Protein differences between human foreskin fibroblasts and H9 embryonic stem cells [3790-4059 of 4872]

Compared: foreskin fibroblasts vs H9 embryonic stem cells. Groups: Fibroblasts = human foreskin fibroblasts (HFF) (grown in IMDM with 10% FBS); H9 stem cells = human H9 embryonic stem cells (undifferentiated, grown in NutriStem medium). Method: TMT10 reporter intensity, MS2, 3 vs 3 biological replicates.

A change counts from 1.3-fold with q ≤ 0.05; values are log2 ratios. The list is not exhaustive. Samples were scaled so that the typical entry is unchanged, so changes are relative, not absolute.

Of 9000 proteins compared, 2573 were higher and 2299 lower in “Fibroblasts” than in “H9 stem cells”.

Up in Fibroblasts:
COPB1 (Coatomer subunit beta): +0.6, 3/3 agree; FAT1 (Protocadherin Fat 1): +0.6, 3/3 agree; GOLT1B (Vesicle transport protein GOT1B): +0.6, 3/3 agree; BIN1 (Myc box-dependent-interacting protein 1): +0.6, 3/3 agree; WDR55 (WD repeat-containing protein 55): +0.6, 3/3 agree; CDV3 (Protein CDV3 homolog): +0.6, 3/3 agree; GOSR2 (Golgi SNAP receptor complex member 2): +0.6, 3/3 agree; LATS1 (Serine/threonine-protein kinase LATS1): +0.6, 3/3 agree; MCAT (Malonyl-CoA-acyl carrier protein transacylase, mitochondrial): +0.6, 3/3 agree; B3GLCT (Beta-1,3-glucosyltransferase): +0.6, 3/3 agree; VPS29 (Vacuolar protein sorting-associated protein 29): +0.6, 3/3 agree; FAM120C (Constitutive coactivator of PPAR-gamma-like protein 2): +0.6, 3/3 agree; DOCK7 (Dedicator of cytokinesis protein 7): +0.6, 3/3 agree; FHOD1 (FH1/FH2 domain-containing protein 1): +0.6, 3/3 agree; ADCY3 (Adenylate cyclase type 3): +0.6, 3/3 agree; CORO1B (Coronin-1B): +0.6, 3/3 agree; QDPR (Dihydropteridine reductase): +0.6, 3/3 agree; BNIP1 (Vesicle transport protein SEC20): +0.6, 3/3 agree; FAM111A (Serine protease FAM111A): +0.6, 3/3 agree; ELMO2 (Engulfment and cell motility protein 2): +0.6, 3/3 agree; RAB4B (Ras-related protein Rab-4B): +0.6, 3/3 agree; NBAS (NBAS subunit of NRZ tethering complex): +0.6, 3/3 agree.
ROCK1 (Rho-associated protein kinase 1): +0.6, 3/3 agree; COL2A1 (Collagen alpha-1(II) chain): +0.6, 3/3 agree; C2CD3 (C2 domain-containing protein 3): +0.6, 3/3 agree; OLFML3 (Olfactomedin-like protein 3): +0.6, 3/3 agree; TCTN2 (Tectonic-2): +0.6, 3/3 agree; PML (Protein PML): +0.6, 3/3 agree; VKORC1L1 (vitamin-K-epoxide reductase (warfarin-sensitive)): +0.6, 3/3 agree; MYO9A (Unconventional myosin-IXa): +0.6, 3/3 agree; MBD4 (Methyl-CpG-binding domain protein 4): +0.6, 3/3 agree; ANKFY1 (Rabankyrin-5): +0.6, 3/3 agree; BLOC1S4 (Biogenesis of lysosome-related organelles complex 1 subunit 4): +0.6, 3/3 agree; SRGAP3 (SLIT-ROBO Rho GTPase-activating protein 3): +0.6, 3/3 agree; RUFY1 (RUN and FYVE domain-containing protein 1): +0.6, 3/3 agree; PRKAB2 (5'-AMP-activated protein kinase subunit beta-2): +0.6, 3/3 agree; BCAP31 (B-cell receptor-associated protein 31): +0.6, 3/3 agree; FKBP1A (Peptidyl-prolyl cis-trans isomerase FKBP1A): +0.6, 3/3 agree; CDAN1 (Codanin-1): +0.6, 3/3 agree; DIP2B (Disco-interacting protein 2 homolog B): +0.6, 3/3 agree; HSDL2 (Hydroxysteroid dehydrogenase-like protein 2): +0.6, 3/3 agree; AP5S1 (AP-5 complex subunit sigma-1): +0.6, 3/3 agree; COX19 (Cytochrome c oxidase assembly protein COX19): +0.6, 3/3 agree; RPS6KA4 (Ribosomal protein S6 kinase alpha-4): +0.6, 3/3 agree.
PEX16 (Peroxisomal membrane protein PEX16): +0.6, 3/3 agree; LANCL1 (Glutathione S-transferase LANCL1): +0.6, 3/3 agree; LZIC (Protein LZIC): +0.6, 3/3 agree; TBCEL (Tubulin-specific chaperone cofactor E-like protein): +0.6, 3/3 agree; LONP2 (Lon protease homolog 2, peroxisomal): +0.6, 3/3 agree; PIP5K1C (Phosphatidylinositol 4-phosphate 5-kinase type-1 gamma): +0.6, 3/3 agree; SCO2 (Protein SCO2 homolog, mitochondrial): +0.6, 3/3 agree; ITPR1 (Inositol 1,4,5-trisphosphate-gated calcium channel ITPR1): +0.6, 3/3 agree; TYK2 (Non-receptor tyrosine-protein kinase TYK2): +0.6, 3/3 agree; TANK (TRAF family member-associated NF-kappa-B activator): +0.6, 3/3 agree; GPATCH11 (G patch domain-containing protein 11): +0.6, 3/3 agree; NAPA (Alpha-soluble NSF attachment protein): +0.6, 3/3 agree; IDH3A (Isocitrate dehydrogenase [NAD] subunit alpha, mitochondrial): +0.6, 3/3 agree; SYPL1 (Synaptophysin-like protein 1): +0.6, 3/3 agree; APTX (Aprataxin): +0.6, 3/3 agree; MED12L (Mediator of RNA polymerase II transcription subunit 12-like protein): +0.6, 3/3 agree; VTI1B (Vesicle transport through interaction with t-SNAREs homolog 1B): +0.6, 3/3 agree; GALE (UDP-glucose 4-epimerase): +0.6, 3/3 agree; MAN1A2 (Mannosyl-oligosaccharide 1,2-alpha-mannosidase IB): +0.6, 3/3 agree; ANO6 (Anoctamin-6): +0.6, 3/3 agree; MTMR10 (Myotubularin-related protein 10): +0.6, 3/3 agree; VTI1A (Vesicle transport through interaction with t-SNAREs homolog 1A): +0.6, 3/3 agree.
LDLRAP1 (Low density lipoprotein receptor adapter protein 1): +0.6, 3/3 agree; VPS8 (Vacuolar protein sorting-associated protein 8 homolog): +0.6, 3/3 agree; IRS1 (Insulin receptor substrate 1): +0.6, 3/3 agree; DGLUCY (D-glutamate cyclase, mitochondrial): +0.6, 3/3 agree; DCTN6 (Dynactin subunit 6): +0.6, 3/3 agree; LAMTOR3 (Ragulator complex protein LAMTOR3): +0.6, 3/3 agree; PDXK (Pyridoxal kinase): +0.6, 3/3 agree; SEPTIN7 (Septin-7): +0.6, 3/3 agree; NPHP4 (Nephrocystin-4): +0.6, 3/3 agree; COPS8 (COP9 signalosome complex subunit 8): +0.6, 3/3 agree; KLHL11 (Kelch-like protein 11): +0.6, 3/3 agree; DOCK9: +0.6, 3/3 agree; CYTH1 (Cytohesin-1): +0.6, 3/3 agree; CEP170B (Centrosomal protein of 170 kDa protein B): +0.6, 3/3 agree; ABHD11 (sn-1-specific diacylglycerol lipase ABHD11): +0.6, 3/3 agree; EXOC8 (Exocyst complex component 8): +0.6, 3/3 agree; PPP1CC (Serine/threonine-protein phosphatase PP1-gamma catalytic subunit): +0.6, 3/3 agree; KDM6B (Lysine-specific demethylase 6B): +0.6, 3/3 agree; LENG9 (Leukocyte receptor cluster member 9): +0.6, 3/3 agree; DCXR (L-xylulose reductase): +0.6, 3/3 agree; CUL9 (Cullin-9): +0.6, 3/3 agree; MAN1B1 (Endoplasmic reticulum mannosyl-oligosaccharide 1,2-alpha-mannosidase): +0.6, 3/3 agree.
TMED10 (Transmembrane emp24 domain-containing protein 10): +0.6, 3/3 agree; ATP6V1B2 (V-type proton ATPase subunit B, brain isoform): +0.6, 3/3 agree; SYNGR1 (Synaptogyrin-1): +0.6, 3/3 agree; CRYZL1 (Quinone oxidoreductase-like protein 1): +0.6, 3/3 agree; SLC25A24 (Mitochondrial adenyl nucleotide antiporter SLC25A24): +0.6, 3/3 agree; EXOC1 (Exocyst complex component 1): +0.6, 3/3 agree; TMEM181 (Transmembrane protein 181): +0.6, 3/3 agree; SNX19 (Sorting nexin-19): +0.6, 3/3 agree; PYCR3 (Pyrroline-5-carboxylate reductase 3): +0.6, 3/3 agree; PRKAB1 (5'-AMP-activated protein kinase subunit beta-1): +0.6, 3/3 agree; MCUB (Calcium uniporter regulatory subunit MCUb, mitochondrial): +0.6, 3/3 agree; ITGA6 (Integrin alpha-6): +0.6, 3/3 agree; TMEM200A (Transmembrane protein 200A): +0.6, 3/3 agree; USP47 (Ubiquitin carboxyl-terminal hydrolase 47): +0.6, 3/3 agree; CCDC85B (Coiled-coil domain-containing protein 85B): +0.6, 3/3 agree; SHC1 (SHC-transforming protein 1): +0.6, 3/3 agree; CNN1 (Calponin-1): +0.6, 3/3 agree; MADD (MAP kinase-activating death domain protein): +0.6, 3/3 agree; WFDC2 (WAP four-disulfide core domain protein 2): +0.6, 3/3 agree; DDHD2 (Triacylglycerol hydrolase DDHD2): +0.6, 3/3 agree; RAPH1 (Ras-associated and pleckstrin homology domains-containing protein 1): +0.6, 3/3 agree; PFKP (ATP-dependent 6-phosphofructokinase, platelet type): +0.6, 3/3 agree.
STX5 (Syntaxin-5): +0.6, 3/3 agree; DYNC1LI2 (Cytoplasmic dynein 1 light intermediate chain 2): +0.6, 3/3 agree; INPP5K (Inositol polyphosphate 5-phosphatase K): +0.6, 3/3 agree; CYBC1 (Cytochrome b-245 chaperone 1): +0.6, 3/3 agree; TMEM106B (Transmembrane protein 106B): +0.6, 3/3 agree; UQCC4 (Ubiquinol-cytochrome c reductase complex assembly factor 4): +0.6, 3/3 agree; TMEM161B (Transmembrane protein 161B): +0.6, 3/3 agree; CCNI (Cyclin-I): +0.6, 3/3 agree; CUX1 (Homeobox protein cut-like 1): +0.6, 3/3 agree; MED13 (Mediator of RNA polymerase II transcription subunit 13): +0.5, 3/3 agree; CFAP36 (Cilia- and flagella-associated protein 36): +0.5, 3/3 agree; CPEB4 (Cytoplasmic polyadenylation element-binding protein 4): +0.5, 3/3 agree; USP38 (Ubiquitin carboxyl-terminal hydrolase 38): +0.5, 3/3 agree; RNFT1 (E3 ubiquitin-protein ligase RNFT1): +0.5, 3/3 agree; YKT6 (Synaptobrevin homolog YKT6): +0.5, 3/3 agree; C5orf24 (UPF0461 protein C5orf24): +0.5, 3/3 agree; ORMDL3 (ORM1-like protein 3): +0.5, 3/3 agree; ANKRD44 (Serine/threonine-protein phosphatase 6 regulatory ankyrin repeat subunit B): +0.5, 3/3 agree; TFE3 (Transcription factor E3): +0.5, 3/3 agree; DDAH1 (N(G),N(G)-dimethylarginine dimethylaminohydrolase 1): +0.5, 3/3 agree; PHLDA1 (Pleckstrin homology-like domain family A member 1): +0.5, 3/3 agree; GREB1L (GREB1-like protein): +0.5, 3/3 agree.
ZNF330 (Zinc finger protein 330): +0.5, 3/3 agree; STX8 (Syntaxin-8): +0.5, 3/3 agree; HIBADH (3-hydroxyisobutyrate dehydrogenase, mitochondrial): +0.5, 3/3 agree.

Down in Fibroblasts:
BUD23 (18S rRNA (guanine-N(7))-methyltransferase): -0.5, 3/3 agree; BYSL (Bystin): -0.5, 3/3 agree; AKAP12 (A-kinase anchor protein 12): -0.5, 3/3 agree; ZNF451 (E3 SUMO-protein ligase ZNF451): -0.5, 3/3 agree; STIL (SCL-interrupting locus protein): -0.5, 3/3 agree; PCBP2 (Poly(rC) binding protein 2): -0.5, 3/3 agree; ANKRD40 (Ankyrin repeat domain-containing protein 40): -0.5, 3/3 agree; UBAC2 (Ubiquitin-associated domain-containing protein 2): -0.5, 3/3 agree; MED26 (Mediator of RNA polymerase II transcription subunit 26): -0.5, 3/3 agree; DHX30 (ATP-dependent RNA helicase DHX30): -0.5, 3/3 agree; MRPL51 (Large ribosomal subunit protein mL51): -0.5, 3/3 agree; RMI1 (RecQ-mediated genome instability protein 1): -0.5, 3/3 agree.
SEMA6B (Semaphorin-6B): -0.5, 3/3 agree; TMEM209 (Transmembrane protein 209): -0.5, 3/3 agree; RRM2B (Ribonucleoside-diphosphate reductase subunit M2 B): -0.5, 3/3 agree; TTF1 (Transcription termination factor 1): -0.5, 3/3 agree; NBEA (Neurobeachin): -0.5, 3/3 agree; RDH11 (Retinol dehydrogenase 11): -0.5, 3/3 agree; POLR2F (DNA-directed RNA polymerases I, II, and III subunit RPABC2): -0.5, 3/3 agree; HECW2 (E3 ubiquitin-protein ligase HECW2): -0.5, 3/3 agree; FDX1 (Adrenodoxin, mitochondrial): -0.5, 3/3 agree; EFL1 (Elongation factor-like GTPase 1): -0.5, 3/3 agree; NTPCR (Cancer-related nucleoside-triphosphatase): -0.5, 3/3 agree; SPEN (Msx2-interacting protein): -0.5, 3/3 agree.
LAMB2 (Laminin subunit beta-2): -0.5, 3/3 agree; MRPL50 (Large ribosomal subunit protein mL50): -0.5, 3/3 agree; FLAD1 (FAD synthase): -0.5, 3/3 agree; TMEM41B (Transmembrane protein 41B): -0.5, 3/3 agree; SUPT5H (Transcription elongation factor SPT5): -0.5, 3/3 agree; GOT2 (Aspartate aminotransferase, mitochondrial): -0.5, 3/3 agree; ST13/ST13P4/ST13P5 (Hsc70-interacting protein): -0.5, 3/3 agree; RALGAPB (Ral GTPase-activating protein subunit beta): -0.5, 3/3 agree; MRTO4 (mRNA turnover protein 4 homolog): -0.5, 3/3 agree; INSR (Insulin receptor): -0.5, 3/3 agree; ACSL3 (Fatty acid CoA ligase Acsl3): -0.5, 3/3 agree; DCP2 (m7GpppN-mRNA hydrolase): -0.5, 3/3 agree.
INTS8 (Integrator complex subunit 8): -0.5, 3/3 agree; TNIK (TRAF2 and NCK-interacting protein kinase): -0.5, 3/3 agree; CWF19L2 (CWF19-like protein 2): -0.5, 3/3 agree; SREK1 (Splicing regulatory glutamine/lysine-rich protein 1): -0.5, 3/3 agree; COX18 (Cytochrome c oxidase assembly protein COX18, mitochondrial): -0.5, 3/3 agree; ACP1 (Low molecular weight phosphotyrosine protein phosphatase): -0.5, 3/3 agree; CSNK1E (Casein kinase I isoform epsilon): -0.5, 3/3 agree; BCAM (Basal cell adhesion molecule): -0.5, 3/3 agree; GNL3L (Guanine nucleotide-binding protein-like 3-like protein): -0.5, 3/3 agree; PRDM11 (PR domain-containing protein 11): -0.5, 3/3 agree; CEP72 (Centrosomal protein of 72 kDa): -0.5, 3/3 agree; RBM45 (RNA-binding protein 45): -0.5, 3/3 agree.
TUT4 (Terminal uridylyltransferase 4): -0.4, 3/3 agree; WDR75 (WD repeat-containing protein 75): -0.4, 3/3 agree; CCDC86 (Coiled-coil domain-containing protein 86): -0.4, 3/3 agree; RBM22 (Pre-mRNA-splicing factor RBM22): -0.4, 3/3 agree; YES1 (Tyrosine-protein kinase Yes): -0.4, 3/3 agree; RPS6KA2 (Ribosomal protein S6 kinase alpha-2): -0.4, 3/3 agree; RPAP3 (RNA polymerase II-associated protein 3): -0.4, 3/3 agree; PDHX (Pyruvate dehydrogenase protein X component, mitochondrial): -0.4, 3/3 agree; HDGFL2 (Hepatoma-derived growth factor-related protein 2): -0.4, 3/3 agree; ACTR3B (Actin-related protein 3B): -0.4, 3/3 agree; ARHGAP39 (Rho GTPase-activating protein 39): -0.4, 3/3 agree; DDX47 (Probable ATP-dependent RNA helicase DDX47): -0.4, 3/3 agree.
FRAS1 (Extracellular matrix organizing protein FRAS1): -0.4, 3/3 agree; NRF1 (Nuclear respiratory factor 1): -0.4, 3/3 agree; ZNF114 (Zinc finger protein 114): -0.4, 3/3 agree; MTMR12 (Myotubularin-related protein 12): -0.4, 3/3 agree; SCAF1 (Splicing factor, arginine/serine-rich 19): -0.4, 3/3 agree; NSDHL (Sterol-4-alpha-carboxylate 3-dehydrogenase, decarboxylating): -0.4, 3/3 agree; UBE2T (Ubiquitin-conjugating enzyme E2 T): -0.4, 3/3 agree; FAM221A (Protein FAM221A): -0.4, 3/3 agree; RBM25 (RNA-binding protein 25): -0.4, 3/3 agree; CRKL (Crk-like protein): -0.4, 3/3 agree; MRPL54 (Large ribosomal subunit protein mL54): -0.4, 3/3 agree; EIF2AK3 (Eukaryotic translation initiation factor 2-alpha kinase 3): -0.4, 3/3 agree.
GBA2 (Non-lysosomal glucosylceramidase): -0.4, 3/3 agree; AARS1 (Alanine--tRNA ligase, cytoplasmic): -0.4, 3/3 agree; AMMECR1L (AMMECR1-like protein): -0.4, 3/3 agree; MCCC2 (Methylcrotonoyl-CoA carboxylase beta chain, mitochondrial): -0.4, 3/3 agree; MRPL30 (Large ribosomal subunit protein uL30m): -0.4, 3/3 agree; NCAPH2 (Condensin-2 complex subunit H2): -0.4, 3/3 agree; EIF4A3 (Eukaryotic initiation factor 4A-III): -0.4, 3/3 agree; RAB15 (Ras-related protein Rab-15): -0.4, 3/3 agree; TRRAP (Transformation/transcription domain-associated protein): -0.4, 3/3 agree; PHB2 (Prohibitin-2): -0.4, 3/3 agree; RPA2 (Replication protein A 32 kDa subunit): -0.4, 3/3 agree; RAB38 (Ras-related protein Rab-38): -0.4, 3/3 agree.
GANC (Neutral alpha-glucosidase C): -0.4, 3/3 agree; ZNF428 (Zinc finger protein 428): -0.4, 3/3 agree; TACC2 (Transforming acidic coiled-coil-containing protein 2): -0.4, 3/3 agree; TOMM40 (Mitochondrial import receptor subunit TOM40 homolog): -0.4, 3/3 agree; BRPF1 (Peregrin): -0.4, 3/3 agree; NOP56 (Nucleolar protein 56): -0.4, 3/3 agree; POLR3F (DNA-directed RNA polymerase III subunit RPC6): -0.4, 3/3 agree; FBL (rRNA 2'-O-methyltransferase fibrillarin): -0.4, 3/3 agree; RPS10: -0.4, 3/3 agree; C9orf78 (Splicing factor C9orf78): -0.4, 3/3 agree; SZT2 (KICSTOR complex protein SZT2): -0.4, 3/3 agree; USP11 (Ubiquitin carboxyl-terminal hydrolase 11): -0.4, 3/3 agree.
CD2AP (CD2-associated protein): -0.4, 3/3 agree; SETD6 (N-lysine methyltransferase SETD6): -0.4, 3/3 agree; GTPBP4 (GTP-binding protein 4): -0.4, 3/3 agree; TRIM65 (E3 ubiquitin-protein ligase TRIM65): -0.4, 3/3 agree; PAK1 (Serine/threonine-protein kinase PAK 1): -0.4, 3/3 agree; PNKP (Bifunctional polynucleotide phosphatase/kinase): -0.4, 3/3 agree; MCL1 (Induced myeloid leukemia cell differentiation protein Mcl-1): -0.4, 3/3 agree; KDM7A (Lysine-specific demethylase 7A): -0.4, 3/3 agree; PAN2 (PAN2-PAN3 deadenylation complex catalytic subunit PAN2): -0.4, 3/3 agree; PRDX3 (Thioredoxin-dependent peroxide reductase, mitochondrial): -0.4, 3/3 agree; RSAD1 (Radical S-adenosyl methionine domain-containing protein 1, mitochondrial): -0.4, 3/3 agree; LZTS1 (Leucine zipper putative tumor suppressor 1): -0.4, 3/3 agree.
CSTF3 (Cleavage stimulation factor subunit 3): -0.4, 3/3 agree; WTAP (Pre-mRNA-splicing regulator WTAP): -0.4, 3/3 agree; NONO (Non-POU domain-containing octamer-binding protein): -0.4, 3/3 agree; TRIM2 (Tripartite motif-containing protein 2): -0.4, 3/3 agree; WDR5 (WD repeat-containing protein 5): -0.4, 3/3 agree; DPF1 (Zinc finger protein neuro-d4): -0.4, 3/3 agree; DRG1 (Developmentally-regulated GTP-binding protein 1): -0.4, 3/3 agree; PPP1R1A (Protein phosphatase 1 regulatory subunit 1A): -0.4, 3/3 agree; MAP1S (Microtubule-associated protein 1S): -0.4, 3/3 agree; NGDN (Neuroguidin): -0.4, 3/3 agree; ATP5F1E/ATP5F1EP2 (ATP synthase F(1) complex subunit epsilon, mitochondrial): -0.4, 3/3 agree; CIAPIN1 (Anamorsin): -0.4, 3/3 agree.
PBDC1 (Protein PBDC1): -0.4, 3/3 agree; JPH4 (Junctophilin-4): -0.4, 3/3 agree; SUPT6H (Transcription elongation factor SPT6): -0.4, 3/3 agree; CACFD1 (Calcium channel flower homolog): -0.4, 3/3 agree; KIAA1671 (Uncharacterized protein KIAA1671): -0.4, 3/3 agree; SNU13 (NHP2-like protein 1): -0.4, 3/3 agree; ABHD4 ((Lyso)-N-acylphosphatidylethanolamine lipase): -0.4, 3/3 agree; EMG1 (Ribosomal RNA small subunit methyltransferase NEP1): -0.4, 3/3 agree; POLE3 (DNA polymerase epsilon subunit 3): -0.4, 3/3 agree; RBM12B (RNA-binding protein 12B): -0.4, 3/3 agree; COX7C (Cytochrome c oxidase subunit 7C, mitochondrial): -0.4, 3/3 agree; EPB41L2 (Erythrocyte membrane protein band 4.1 like 2): -0.4, 3/3 agree.
DKC1 (H/ACA ribonucleoprotein complex subunit DKC1): -0.4, 3/3 agree; USF1 (Upstream stimulatory factor 1): -0.4, 3/3 agree; CTDP1 (RNA polymerase II subunit A C-terminal domain phosphatase): -0.4, 3/3 agree.